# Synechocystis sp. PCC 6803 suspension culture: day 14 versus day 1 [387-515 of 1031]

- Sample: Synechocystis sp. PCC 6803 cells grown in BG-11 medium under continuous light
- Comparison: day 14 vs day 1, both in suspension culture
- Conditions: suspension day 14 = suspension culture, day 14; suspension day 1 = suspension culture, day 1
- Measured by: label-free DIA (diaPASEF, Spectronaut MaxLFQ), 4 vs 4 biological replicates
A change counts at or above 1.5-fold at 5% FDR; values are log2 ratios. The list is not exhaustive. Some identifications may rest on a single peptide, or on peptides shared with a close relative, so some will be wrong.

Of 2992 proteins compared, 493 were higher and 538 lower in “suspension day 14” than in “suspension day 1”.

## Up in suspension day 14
gene,accession,protein_name,log2_fold_change,same_direction_in
slr1232,P73477,Slr1232 protein,+1.0,4/4
yefM,P58235,Antitoxin YefM,+1.0,4/4
sll0397,Q55732,Sll0397 protein,+1.0,4/4
sll1483,P74615,Protein sll1483,+1.0,4/4
sll0293,Q55547,Sll0293 protein,+1.0,4/4
slr1128,P72655,Uncharacterized protein slr1128,+1.0,4/4
slr0249,P72708,Slr0249 protein,+1.0,4/4
sll7050,Q6ZEE8,N-acetyltransferase domain-containing protein,+1.0,4/4
sll0742,Q55991,Sll0742 protein,+1.0,4/4
groES,Q05971,Co-chaperonin GroES,+1.0,4/4
slr1616,P72894,Slr1616 protein,+1.0,4/4
slr1203,P73353,Slr1203 protein,+1.0,4/4
sll0508,Q55479,Sll0508 protein,+1.0,4/4
rbcX,Q55670,RuBisCO chaperone RbcX,+1.0,4/4
slr1971,P74114,Slr1971 protein,+1.0,4/4
slr1770,P73051,Slr1770 protein,+1.0,4/4
slr1076,P72911,Slr1076 protein,+1.0,4/4
gabD,Q55585,Probable succinate-semialdehyde dehydrogenase [NADP(+)],+1.0,4/4
nrdR,Q55622,Transcriptional repressor NrdR,+1.0,4/4
ilvB,P73918,Acetolactate synthase,+1.0,4/4
adhA,P74721,Aldehyde reductase AdhA,+1.0,4/4
slr1611,P72889,Slr1611 protein,+1.0,4/4
cscK,P73521,Fructokinase,+1.0,4/4
sll1225,P74019,Sll1225 protein,+1.0,4/4
sll0549,Q55394,Sll0549 protein,+1.0,4/4
slr0233,P52232,Thioredoxin-like protein slr0233,+1.0,4/4
slr1421,P74525,Slr1421 protein,+1.0,4/4
ama,P74654,N-acyl-L-amino acid amidohydrolase,+1.0,4/4
slr0059,Q55150,Slr0059 protein,+1.0,4/4
sll0846,P73752,Sll0846 protein,+1.0,4/4
slr1951,P74513,Slr1951 protein,+1.0,4/4
sll1969,P73372,Sll1969 protein,+1.0,4/4
tatC,P54086,Sec-independent protein translocase protein TatC,+1.0,4/4
sll5107,Q6ZEM3,Cytidine deaminase,+1.0,4/4
sucD,P74286,Succinyl-CoA synthetase,+1.0,4/4
slr1077,P72912,Slr1077 protein,+1.0,4/4
slr1100,P72744,Slr1100 protein,+1.0,4/4
abfB,Q55841,Arabinofuranosidase,+1.0,4/4
rfbG,P72886,"CDP-glucose-4,6-dehydratase",+1.0,4/4
sll0759,Q55619,ABC transporter,+1.0,4/4
slr0286,P74408,Slr0286 protein,+1.0,4/4
tmk,Q55593,Thymidylate kinase,+1.0,4/4
sll1461,P73439,Sll1461 protein,+1.0,4/4
sll0982,P73152,Uncharacterized thylakoid-associated protein sll0982,+0.9,4/4
slr7073,Q6ZEC5,Slr7073 protein,+0.9,4/4
slr0680,P72944,Slr0680 protein,+0.9,4/4
slr1440,P73508,Slr1440 protein,+0.9,4/4
slr0356,Q55651,Slr0356 protein,+0.9,4/4
ssr1768,P72917,Ssr1768 protein,+0.9,4/4
ssl8008,Q6ZE84,Ssl8008 protein,+0.9,4/4
phaC,P73390,Poly(3-hydroxyalkanoate) polymerase subunit PhaC,+0.9,4/4
slr8023,Q6ZE69,Carboxylic ester hydrolase,+0.9,4/4
sll8001,Q6ZE91,Sll8001 protein,+0.9,4/4
sll1106,P74720,Sll1106 protein,+0.9,4/4
sll6017,Q6YRS8,Sll6017 protein,+0.9,4/4
slr0207,Q55779,gluconokinase,+0.9,4/4
slr1708,P73214,Lysostaphin,+0.9,4/4
sll8002,Q6ZE90,Sll8002 protein,+0.9,4/4
sll1897,P74098,Sll1897 protein,+0.9,4/4
sll1193,P72833,Sll1193 protein,+0.9,4/4
sll1036,P72751,Sll1036 protein,+0.9,4/4
ssl8003,Q6ZE89,Uncharacterized protein,+0.9,4/4
yoeB,P0CJ64,Toxin YoeB,+0.9,4/4
slr0619,Q55861,Slr0619 protein,+0.9,4/4

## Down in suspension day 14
gene,protein_id,name,log2_fold_change,same_direction_in
sll5035,Q6ZEU5,ArsR family transcriptional regulatory protein,-1.5,4/4
sll1340,P74532,Sll1340 protein,-1.5,4/4
slr1668,P74673,Slr1668 protein,-1.4,4/4
nrtC,P73450,Nitrate import ATP-binding protein NrtC,-1.4,4/4
pbsA2,P74133,Heme oxygenase 2,-1.4,4/4
lgt,P72846,Phosphatidylglycerol--prolipoprotein diacylglyceryl transferase,-1.4,4/4
sll2009,P73669,Processing protease,-1.4,4/4
sll0808,P74059,Transposase,-1.4,4/4
sll5030,Q6ZEV0,Sll5030 protein,-1.4,4/4
chlH,P73020,magnesium chelatase,-1.4,4/4
slr0912,Q55376,Slr0912 protein,-1.4,4/4
sll1447,P74205,Sll1447 protein,-1.4,4/4
comEc,P73100,ComE,-1.4,4/4
sll0424,P74381,Sll0424 protein,-1.4,4/4
murC,P74528,UDP-N-acetylmuramate--L-alanine ligase,-1.4,4/4
slr1807,P73691,Slr1807 protein,-1.4,4/4
sll2013,P73665,Sll2013 protein,-1.4,4/4
cbiX,Q55451,Sirohydrochlorin cobaltochelatase,-1.4,4/4
ftsI,P73117,Penicillin-binding protein,-1.4,4/4
sll1681,P72778,Sll1681 protein,-1.4,4/4
sll1202,P72598,Sll1202 protein,-1.4,4/4
ssl1464,P74804,Ssl1464 protein,-1.3,4/4
sll1068,P73285,Sll1068 protein,-1.3,4/4
sat,P74241,Sulfate adenylyltransferase,-1.3,4/4
slr1862,P73612,Slr1862 protein,-1.3,4/4
slr2004,P73837,Slr2004 protein,-1.3,4/4
slr1950,P74512,Cation-transporting ATPase E1-E2 ATPase,-1.3,4/4
slr2048,P73091,Slr2048 protein,-1.3,4/4
menD,Q55725,2-succinyl-5-enolpyruvyl-6-hydroxy-3-cyclohexene-1-carboxylate synthase,-1.3,4/4
mrcA,P74216,Penicillin-binding protein 1B,-1.3,4/4
slr1257,P73797,Slr1257 protein,-1.3,4/4
sll1005,P73023,Regulatory protein for beta-lactamase,-1.3,4/4
slr0383,Q55597,Slr0383 protein,-1.3,4/4
ilvC,P29107,Ketol-acid reductoisomerase (NADP(+)),-1.3,4/4
cbiF,P72694,Precorrin methylase,-1.3,4/4
slr2052,P73094,Slr2052 protein,-1.3,4/4
sepF,P73376,Cell division protein SepF,-1.3,4/4
sll0181,Q55775,Sll0181 protein,-1.3,3/3
sll1835,P73111,Sll1835 protein,-1.3,4/4
ilvE,P54691,Probable branched-chain-amino-acid aminotransferase,-1.3,4/4
ssr1528,P74769,Ssr1528 protein,-1.3,4/4
sll5046,Q6ZET4,Sulfotransferase,-1.3,4/4
sll1071,P73281,Sll1071 protein,-1.3,4/4
mnmG,Q55694,tRNA uridine 5-carboxymethylaminomethyl modification enzyme MnmG,-1.3,4/4
chlD,P72772,Magnesium-chelatase subunit ChlD,-1.3,4/4
ghaB,P73268,Guanidine hydrolase-activating protein B,-1.3,4/4
lipA1,P72980,Lipoyl synthase 1,-1.3,4/4
gloB,P72933,Hydroxyacylglutathione hydrolase,-1.3,4/4
bioU,Q55650,(S)-8-amino-7-oxononanoate synthase BioU,-1.3,4/4
sll5076,Q6ZEQ4,Sll5076 protein,-1.2,4/4
sll0496,Q55494,Sll0496 protein,-1.2,4/4
plsY,P73933,Glycerol-3-phosphate acyltransferase,-1.2,4/4
slr2015,P73235,Slr2015 protein,-1.2,4/4
sll5083,Q6ZEP7,AAA+ ATPase domain-containing protein,-1.2,4/4
gspD,P74189,General secretion pathway protein D,-1.2,4/4
acnB,P74582,Aconitate hydratase B,-1.2,4/4
slr6108,Q6YRP6,Slr6108 protein,-1.2,4/4
ssr2551,P73959,Ssr2551 protein,-1.2,4/4
nrtD,P73449,Nitrate transport protein NrtD,-1.2,4/4
sll2008,P73670,Processing protease,-1.2,4/4
sll1550,P74655,Sll1550 protein,-1.2,4/4
nrtB,P73451,Nitrate import permease protein NrtB,-1.2,4/4
fabH,P73951,Beta-ketoacyl-[acyl-carrier-protein] synthase III,-1.2,4/4
slr1594,P72972,PatA subfamily,-1.2,4/4
sll1161,P73774,Adenylate cyclase,-1.2,4/4